**Sus scrofa XP_005668474.1 (plastin-2)**

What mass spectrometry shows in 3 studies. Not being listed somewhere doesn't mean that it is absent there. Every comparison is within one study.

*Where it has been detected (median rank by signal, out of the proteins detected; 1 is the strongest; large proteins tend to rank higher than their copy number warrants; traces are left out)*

  maxillary alveolar bone — rank 280 of 430 (1 study)
  skeletal muscle (upper arm) — rank 1000 of 1600 (1 study)

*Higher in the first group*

  DMD exon 52 deletion vs wild type, younger than 1 week [skeletal muscle of domestic pigs]: 11× (n=4)